# NCU06540 Topisomerase II associated protein, Neurospora crassa [Q7S9I6]

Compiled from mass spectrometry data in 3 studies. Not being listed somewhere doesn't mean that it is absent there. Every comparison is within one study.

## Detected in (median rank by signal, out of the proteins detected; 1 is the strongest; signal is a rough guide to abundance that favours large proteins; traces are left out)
cultured cells | #790 of 3200 (2 studies, 660 to 910)
conidia | #840 of 3600 (1 study)
mycelium | #1200 of 3600 (1 study)